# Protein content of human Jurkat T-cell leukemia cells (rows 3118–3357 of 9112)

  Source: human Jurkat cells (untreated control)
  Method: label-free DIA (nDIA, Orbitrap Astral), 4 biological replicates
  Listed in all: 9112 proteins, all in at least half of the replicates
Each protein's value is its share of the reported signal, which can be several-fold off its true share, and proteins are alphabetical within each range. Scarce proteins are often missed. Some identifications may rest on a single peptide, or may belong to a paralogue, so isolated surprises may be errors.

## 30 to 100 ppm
  ABHD11
  ABHD16A
  ACY1
  ADAM10
  AIF1
  AKAP1
  ALDH6A1
  ALG3
  AMDHD2
  ANKFY1
  ANKHD1
  ANKZF1
  ANXA4
  AP1S2
  ARAP1
  ARHGAP30
  ARIH1
  ARRB2
  ASCC1
  ASDURF
  ATAD2B
  ATG7
  ATP6V0A2
  ATXN2
  AUP1
  B3GAT3
  BAG3
  BCL7B
  BLVRB
  BOLA1
  BPTF
  BRAT1
  BROX
  BTAF1
  C19orf53
  CASP7
  CASP8
  CCDC137
  CCDC97
  CD2BP2
  CEP250
  CHMP3
  CHMP6
  CIP2A
  CKAP2
  CLIP2
  COIL
  COX6A1
  CPT2
  CRYZL1
  CSNK1E
  CTCF
  CUX1
  CWC22
  CXorf38
  DDX20
  DDX55
  DERA
  DHX38
  DNAAF10
  DNAJC13
  DUSP3
  EFL1
  EHD2
  EIF1AD
  ELP2
  EMC7
  EMC8
  EPB41
  EXOC7
  EXOC8
  FLOT2
  FMC1
  FMNL2
  GATB
  GATD1
  GDAP1
  GINS4
  GIPC1
  GNA13
  GSK3A
  GSTM1
  GTF2E1
  GTF2H2
  GTF3C2
  GTPBP10
  GTSE1
  HAX1
  HDHD2
  HMGN2
  HSD17B7
  HSF1
  IAH1
  IBA57
  IFIT5
  IGF2BP1
  INF2
  INTS3
  INTS5
  INTS7
  IRAK4
  KCNAB2
  KGD4
  KIF15
  KLHDC4
  KNOP1
  KNSTRN
  KNTC1
  LAMTOR2
  LCLAT1
  LCMT1
  LNPK
  LRWD1
  LYRM2
  M6PR
  MAP3K20
  MAPKAPK2
  MAVS
  MAX
  MBD3
  MCFD2
  MCU
  MEAF6
  MECP2
  MED23
  MED24
  MED30
  MGAT2
  MICAL1
  MIPEP
  MLH1
  MLLT11
  MORF4L1
  MPC1
  MRPL28
  MRPL40
  MRPS14
  MRPS35
  MT-ND2
  MTA1
  MTR
  MYD88
  MZT2B
  NCEH1
  NEU1
  NFYB
  NGDN
  NIBAN2
  NMRAL1
  NPTN
  NR2C2AP
  NSUN4
  NUDCD3
  NUDT4B
  NUP42
  ORC4
  OTULINL
  PAPOLA
  PCF11
  PCYT1B
  PDCD2
  PDIA5
  PDK1
  PDXDC1
  PEX11B
  PHIP
  PI4K2A
  PIK3C3
  POLA2
  POLD3
  POLR2I
  POLR3E
  PPHLN1
  PPIL2
  PRCC
  PRKCA
  PRMT3
  PRR14
  PSME4
  PUM2
  QRSL1
  RABIF
  RACGAP1
  RANBP9
  RAP1A
  RBMS1
  RDH14
  REEP4
  RETREG3
  RGPD4
  RRP8
  RSAD1
  RWDD4
  RXRB
  SASS6
  SCLY
  SCOC
  SFSWAP
  SHOC2
  SLC27A2
  SLC30A7
  SLC39A14
  SMARCD3
  SMYD3
  SPAG5
  SPIN1
  SRA1
  STAG3
  STAU2
  STK38
  STRIP1
  SZRD1
  TBC1D1
  TBC1D10C
  TBC1D5
  TBCC
  TBPL1
  TFCP2
  TIMM23
  TMEM160
  TMEM263
  TOR1AIP2
  TRAPPC1
  TRAPPC2L
  TRIP11
  TTI1
  UBE2A
  UBE2G2
  UQCC2
  URM1
  USP47
  VIPAS39
  VPS52
  WAC
  WASH3P/WASH2P
  WNK3
  YIF1B
  ZC3H4
  ZCCHC3
  ZNF598